Mus musculus Treh (Trehalase)

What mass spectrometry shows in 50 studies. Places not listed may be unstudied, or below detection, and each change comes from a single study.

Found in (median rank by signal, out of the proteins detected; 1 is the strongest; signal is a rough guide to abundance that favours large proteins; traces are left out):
feces (microbial community with Mus musculus): rank 310 of 720 (2 studies, 250 to 370)
urine: rank 460 of 1300 (2 studies, 170 to 750)
jejunum: rank 860 of 4500 (4 studies, 240 to 1600)
feces: rank 510 of 990 (1 study)
kidney tubules: rank 1300 of 6100 (2 studies, 1100 to 1500)
intestine: rank 1200 of 4500 (3 studies, 300 to 1600)
small intestine: rank 1800 of 6900 (1 study)
kidney: rank 1700 of 5200 (19 studies, middle half 1400 to 2500)
Purkinje cells: rank 1300 of 2600 (1 study)
intestinal organoids: rank 1800 of 4400 (2 studies, 1600 to 2100)
small intestine epithelium: rank 2000 of 4200 (2 studies, 890 to 3000)
ileum: rank 3600 of 6100 (1 study)
glomerulus: rank 3700 of 6200 (2 studies, 2300 to 5100)
glomeruli: rank 6700 of 9700 (1 study)

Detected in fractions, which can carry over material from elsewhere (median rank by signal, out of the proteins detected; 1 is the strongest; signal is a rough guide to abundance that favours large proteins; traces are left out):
feces, extracellular proteins (Mus musculus with microbial community): rank 95 of 370 (1 study)
intestine, integral membranes: rank 220 of 1900 (1 study)
intestinal organoids, mitochondria: rank 390 of 2700 (1 study)
kidney, integral membranes: rank 380 of 1700 (1 study)
cytotoxic T cells, culture medium: rank 300 of 1000 (1 study)

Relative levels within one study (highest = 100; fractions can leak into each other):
kidney 100, brain 14, liver 12
kidney 100, liver 16, brain 12

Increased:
4 weeks vs 1 week of age [kidney of C57BL/6J mice]: 20x (n=10)
CDAHFD vs regular chow [liver of mice]: 2.2x (n=6)
CGI-58 ASO vs control ASO, both on CDAHFD [liver of mice fed a choline-deficient, L-amino acid-defined, high-fat diet]: 1.7x (n=6)
liver-specific Lonp1 knockout vs wild type [liver of mice]: 8.6x (n=3)
high-fat diet vs normal chow diet [liver of mice]: 2.3x (n=8)
dietary restriction vs ad libitum feeding [small intestinal crypts of young mice]: 2.2x (n=4)

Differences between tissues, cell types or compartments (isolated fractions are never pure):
kidney vs brain [Mus musculus]: 7x higher (n=2)
kidney vs brain [Mus musculus]: 8.3x higher (n=2)
kidney vs liver, ZT4 [Mus musculus nuclear extract]: quantified only in Kidney ZT4 (n=3)
kidney vs liver, ZT7 [Mus musculus nuclear extract]: quantified only in Kidney ZT7 (n=3)
Lgr5-high cells vs Lgr5-low cells [Mus musculus]: 2.2x lower (n=12)